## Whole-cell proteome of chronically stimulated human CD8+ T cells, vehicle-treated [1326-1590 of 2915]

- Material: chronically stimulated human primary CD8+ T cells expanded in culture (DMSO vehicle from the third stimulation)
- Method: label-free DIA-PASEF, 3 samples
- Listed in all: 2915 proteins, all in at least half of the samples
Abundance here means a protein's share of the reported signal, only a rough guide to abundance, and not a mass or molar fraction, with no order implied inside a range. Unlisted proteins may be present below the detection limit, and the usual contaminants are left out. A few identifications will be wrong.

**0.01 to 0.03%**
- ABCF1 ATP-binding cassette sub-family F member 1
- ABCF2 ATP-binding cassette sub-family F member 2
- ACTL6A Actin-like protein 6A
- AFAP1L2 Actin filament-associated protein 1-like 2
- AGFG1 Arf-GAP domain and FG repeat-containing protein 1
- AHNAK Neuroblast differentiation-associated protein AHNAK
- ANAPC5 Anaphase-promoting complex subunit 5
- AP1B1 AP-1 complex subunit beta-1
- AP2M1 AP-2 complex subunit mu
- AP3B1 AP-3 complex subunit beta-1
- APEX1 DNA repair nuclease/redox regulator APEX1
- APOBEC3F DNA dC->dU-editing enzyme APOBEC-3F
- ATP6V0A2 V-type proton ATPase 116 kDa subunit a 2
- ATP6V1E1 V-type proton ATPase subunit E 1
- ATXN10 Ataxin-10
- ATXN2L Ataxin-2-like protein
- BAG2 BAG family molecular chaperone regulator 2
- BAK1 Bcl-2 homologous antagonist/killer
- BCL2L13 Bcl-2-like protein 13
- BOP1 Ribosome biogenesis protein BOP1
- CASP1 Caspase-1
- CD3E T-cell surface glycoprotein CD3 epsilon chain
- CD81 CD81 antigen
- CDK2 Cyclin-dependent kinase 2
- CHERP Calcium homeostasis endoplasmic reticulum protein
- COASY Bifunctional coenzyme A synthase
- COPE Coatomer subunit epsilon
- COPS3 COP9 signalosome complex subunit 3
- COPS8 COP9 signalosome complex subunit 8
- CRYZ Quinone oxidoreductase
- CSRP1 Cysteine and glycine-rich protein 1
- CSTF3 Cleavage stimulation factor subunit 3
- CYTH1 Cytohesin-1
- DBI Acyl-CoA-binding protein
- DCTN1 Dynactin subunit 1
- DCXR L-xylulose reductase
- DDX18 ATP-dependent RNA helicase DDX18
- DERL1 Derlin-1
- DHCR24 Delta(24)-sterol reductase
- DHRS7 Dehydrogenase/reductase SDR family member 7
- DIABLO Diablo IAP-binding mitochondrial protein
- DNPEP Aspartyl aminopeptidase
- ENTPD1 Ectonucleoside triphosphate diphosphohydrolase 1
- ERLIN2 Erlin-2
- EXOSC8 Exosome complex component RRP43
- EXOSC9 Exosome complex component RRP45
- FAM3C Protein FAM3C
- FDFT1 Squalene synthase
- FEN1 Flap endonuclease 1
- FKBP8 Peptidyl-prolyl cis-trans isomerase FKBP8
- FMNL1 Formin-like protein 1
- FRG1 Protein FRG1
- GALE UDP-glucose 4-epimerase
- GFM1 Elongation factor G, mitochondrial
- GFUS GDP-L-fucose synthase
- GGH Gamma-glutamyl hydrolase
- GK Glycerol kinase
- GNA13 Guanine nucleotide-binding protein subunit alpha-13
- GYG1 Glycogenin-1
- HAGH Hydroxyacylglutathione hydrolase, mitochondrial
- HCFC1 Host cell factor 1
- HNRNPH2 Heterogeneous nuclear ribonucleoprotein H2
- HNRNPH3 Heterogeneous nuclear ribonucleoprotein H3
- HTATIP2 Protein HTATIP2
- IDH3G Isocitrate dehydrogenase [NAD] subunit gamma, mitochondrial
- IGF2R Cation-independent mannose-6-phosphate receptor
- ITGB1 Integrin beta-1
- ITGB7 Integrin beta-7
- JAGN1 Protein jagunal homolog 1
- KRR1 KRR1 small subunit processome component homolog
- LAMP2 Lysosome-associated membrane glycoprotein 2
- LIG1 DNA ligase 1
- LIMA1 LIM domain and actin-binding protein 1
- MAP2K1 Dual specificity mitogen-activated protein kinase kinase 1
- MCMBP Mini-chromosome maintenance complex-binding protein
- MLEC Malectin
- MOGS Mannosyl-oligosaccharide glucosidase
- MPI Mannose-6-phosphate isomerase
- MRPS23 Small ribosomal subunit protein mS23
- MSH6 DNA mismatch repair protein Msh6
- MT-CYB Cytochrome b
- MTFP1 Mitochondrial fission process protein 1
- MYBBP1A Myb-binding protein 1A
- NAA50 N-alpha-acetyltransferase 50
- NDUFB10 NADH dehydrogenase [ubiquinone] 1 beta subcomplex subunit 10
- NDUFV2 NADH dehydrogenase [ubiquinone] flavoprotein 2, mitochondrial
- NEK9 Serine/threonine-protein kinase Nek9
- NFU1 NFU1 iron-sulfur cluster scaffold homolog, mitochondrial
- NMD3 60S ribosomal export protein NMD3
- NOP10 H/ACA ribonucleoprotein complex subunit 3
- NSFL1C NSFL1 cofactor p47
- NT5DC1 5'-nucleotidase domain-containing protein 1
- NUCB1 Nucleobindin-1
- NUP153 Nuclear pore complex protein Nup153
- NUP50 Nuclear pore complex protein Nup50
- NUP85 Nuclear pore complex protein Nup85
- OAT Ornithine aminotransferase, mitochondrial
- OGFR Opioid growth factor receptor
- OSTF1 Osteoclast-stimulating factor 1
- PAIP1 Polyadenylate-binding protein-interacting protein 1
- PAPSS1 Bifunctional 3'-phosphoadenosine 5'-phosphosulfate synthase 1
- PDHX Pyruvate dehydrogenase protein X component, mitochondrial
- PGK2 Phosphoglycerate kinase 2
- PITPNB Phosphatidylinositol transfer protein beta isoform
- PMM2 Phosphomannomutase 2
- PNPT1 Polyribonucleotide nucleotidyltransferase 1, mitochondrial
- POR NADPH--cytochrome P450 reductase
- PPAT Amidophosphoribosyltransferase
- PPP2R5C Serine/threonine-protein phosphatase 2A 56 kDa regulatory subunit gamma isoform
- PPP4C Serine/threonine-protein phosphatase 4 catalytic subunit
- PPP5C Serine/threonine-protein phosphatase 5
- PPP6R3 Serine/threonine-protein phosphatase 6 regulatory subunit 3
- PSMD9 26S proteasome non-ATPase regulatory subunit 9
- PTDSS1 Phosphatidylserine synthase 1
- PUDP Pseudouridine-5'-phosphatase
- PURA Transcriptional activator protein Pur-alpha
- PUS1 Pseudouridylate synthase 1 homolog
- PWP2 Periodic tryptophan protein 2 homolog
- QNG1 Queuosine 5'-phosphate N-glycosylase/hydrolase
- RAP1BL/RAP1B Ras-related protein Rap-1b-like protein
- RAP1GDS1 Rap1 GTPase-GDP dissociation stimulator 1
- RFT1 Man(5)GlcNAc(2)-PP-dolichol translocation protein RFT1
- RPA3 Replication protein A 14 kDa subunit
- SAE1 SUMO-activating enzyme subunit 1
- SAMM50 Sorting and assembly machinery component 50 homolog
- SEC61B Protein transport protein Sec61 subunit beta
- SEPHS1 Selenide, water dikinase 1
- SEPTIN1 Septin-1
- SLC35A4 SLC35A4 upstream open reading frame protein
- SLC35B2 Adenosine 3'-phospho 5'-phosphosulfate transporter 1
- SLIRP SRA stem-loop-interacting RNA-binding protein, mitochondrial
- SMC4 Structural maintenance of chromosomes protein 4
- STING1 Stimulator of interferon genes protein
- SUGT1 Protein SGT1 homolog
- SUPT5H Transcription elongation factor SPT5
- SUPT6H Transcription elongation factor SPT6
- TBRG4 FAST kinase domain-containing protein 4
- TCAF2 TRPM8 channel-associated factor 2
- TCEA1 Transcription elongation factor A protein 1
- THEMIS Protein THEMIS
- TIAL1 Nucleolysin TIAR
- TIMM23 Mitochondrial import inner membrane translocase subunit Tim23
- TMEM43 Transmembrane protein 43
- TNFRSF18 Tumor necrosis factor receptor superfamily member 18
- TOR1A Torsin-1A
- TRAF1 TNF receptor-associated factor 1
- TRIR Telomerase RNA component interacting RNase
- TTC1 Tetratricopeptide repeat protein 1
- TXNDC17 Thioredoxin domain-containing protein 17
- TXNDC9 Thioredoxin domain-containing protein 9
- UAP1 UDP-N-acetylhexosamine pyrophosphorylase
- UBA3 NEDD8-activating enzyme E1 catalytic subunit
- UFL1 E3 UFM1-protein ligase 1
- USP15 Ubiquitin carboxyl-terminal hydrolase 15
- VPS25 Vacuolar protein-sorting-associated protein 25
- WAS Actin nucleation-promoting factor WAS
- XAB2 Pre-mRNA-splicing factor SYF1
- YRDC Threonylcarbamoyl-AMP synthase
- YTHDF2 YTH domain-containing family protein 2
- ZNF207 BUB3-interacting and GLEBS motif-containing protein ZNF207

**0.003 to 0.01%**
- ABCD3 ATP-binding cassette sub-family D member 3
- ACAA1 3-ketoacyl-CoA thiolase, peroxisomal
- ADPRS ADP-ribosylhydrolase ARH3
- ANKRD44 Serine/threonine-protein phosphatase 6 regulatory ankyrin repeat subunit B
- AP2S1 AP-2 complex subunit sigma
- ARRB2 Beta-arrestin-2
- ATL2 Atlastin-2
- BCCIP BRCA2 and CDKN1A-interacting protein
- CAPN2 Calpain-2 catalytic subunit
- CCDC47 PAT complex subunit CCDC47
- CD151 CD151 antigen
- CDC16 Cell division cycle protein 16 homolog
- CDV3 Protein CDV3 homolog
- CNBP CCHC-type zinc finger nucleic acid binding protein
- CNN2 Calponin-2
- CNOT1 CCR4-NOT transcription complex subunit 1
- COPS2 COP9 signalosome complex subunit 2
- COPS5 COP9 signalosome complex subunit 5
- CORO7 Coronin-7
- CSTF1 Cleavage stimulation factor subunit 1
- CSTF2 Cleavage stimulation factor subunit 2
- CUL4B Cullin-4B
- DAZAP1 DAZ-associated protein 1
- DDX23 Probable ATP-dependent RNA helicase DDX23
- DDX47 Probable ATP-dependent RNA helicase DDX47
- DERA Deoxyribose-phosphate aldolase
- DOCK8 Dedicator of cytokinesis protein 8
- EIF2B1 Translation initiation factor eIF2B subunit alpha
- ELP3 Elongator complex protein 3
- EMD Emerin
- ENDOD1 Endonuclease domain-containing 1 protein
- ESYT2 Extended synaptotagmin-2
- EXOSC10 Exosome complex component 10
- FAHD2A Oxaloacetate tautomerase FAHD2A, mitochondrial
- FDXR NADPH:adrenodoxin oxidoreductase, mitochondrial
- FKBP3 Peptidyl-prolyl cis-trans isomerase FKBP3
- FXR1 RNA-binding protein FXR1
- GMPR2 GMP reductase 2
- GRAP2 GRB2-related adapter protein 2
- GSN Gelsolin
- GTF3C3 General transcription factor 3C polypeptide 3
- GTPBP4 GTP-binding protein 4
- HDLBP Vigilin
- HLA-E HLA class I histocompatibility antigen, alpha chain E
- IDH1 Isocitrate dehydrogenase [NADP] cytoplasmic
- IFIT1 Antiviral innate immune response effector IFIT1
- IFIT3 Interferon-induced protein with tetratricopeptide repeats 3
- IFT27 Intraflagellar transport protein 27 homolog
- JAK3 Tyrosine-protein kinase JAK3
- KIF2A Kinesin-like protein KIF2A
- LAMTOR2 Ragulator complex protein LAMTOR2
- LYAR Cell growth-regulating nucleolar protein
- MAD2L1 Mitotic spindle assembly checkpoint protein MAD2A
- MAN2B1 Lysosomal alpha-mannosidase
- NEB Nebulin
- NUDCD1 NudC domain-containing protein 1
- NUMA1 Nuclear mitotic apparatus protein 1
- NUP160 Nuclear pore complex protein Nup160
- NUP188 Nucleoporin NUP188
- NUP210 Nuclear pore membrane glycoprotein 210
- NUP62 Nuclear pore glycoprotein p62
- OCIAD2 OCIA domain-containing protein 2
- OGT UDP-N-acetylglucosamine--peptide N-acetylglucosaminyltransferase 110 kDa subunit
- OSBPL8 Oxysterol-binding protein-related protein 8
- P4HA1 Prolyl 4-hydroxylase subunit alpha-1
- PCNP PEST proteolytic signal-containing nuclear protein
- PCYOX1 Prenylcysteine oxidase 1
- PDCD2L Programmed cell death protein 2-like
- PFDN6 Prefoldin subunit 6
- PIK3C3 Phosphatidylinositol 3-kinase catalytic subunit type 3
- PLPBP Pyridoxal phosphate homeostasis protein
- POLR2H DNA-directed RNA polymerases I, II, and III subunit RPABC3
- PPP2R5D Serine/threonine-protein phosphatase 2A 56 kDa regulatory subunit delta isoform
- PRKACB cAMP-dependent protein kinase catalytic subunit beta
- PRP4K Serine/threonine-protein kinase PRP4 homolog
- PTTG1IP Pituitary tumor-transforming gene 1 protein-interacting protein
- RAB5A Ras-related protein Rab-5A
- RAB8A Ras-related protein Rab-8A
- RAD50 DNA repair protein RAD50
- RANBP3 Ran-binding protein 3
- RCSD1 CapZ-interacting protein
- RDH10 Retinol dehydrogenase 10
- RIGI Antiviral innate immune response receptor RIG-I
- RPA2 Replication protein A 32 kDa subunit
- RRP1 Ribosomal RNA processing protein 1 homolog A
- RSU1 Ras suppressor protein 1
- SAMHD1 Deoxynucleoside triphosphate triphosphohydrolase SAMHD1
- SIRPG Signal-regulatory protein gamma
- SLC25A12 Electrogenic aspartate/glutamate antiporter SLC25A12, mitochondrial
- SLC25A24 Mitochondrial adenyl nucleotide antiporter SLC25A24
- SPTAN1 Spectrin alpha chain, non-erythrocytic 1
- SRP54 Signal recognition particle subunit SRP54
- STIM1 Stromal interaction molecule 1
- TGFB1 Transforming growth factor beta-1 proprotein
- TMEM70 Transmembrane protein 70, mitochondrial
- TMPO Lamina-associated polypeptide 2, isoforms beta/gamma
- TOP1 DNA topoisomerase 1
- TRMT1 tRNA (guanine(26)-N(2))-dimethyltransferase
- TRNT1 CCA tRNA nucleotidyltransferase 1, mitochondrial
- UBE3A Ubiquitin-protein ligase E3A
- UQCRQ Cytochrome b-c1 complex subunit 8
- USP9X Ubiquitin carboxyl-terminal hydrolase 9X
- VPS29 Vacuolar protein sorting-associated protein 29
- WASHC5 WASH complex subunit 5
- ZRANB2 Zinc finger Ran-binding domain-containing protein 2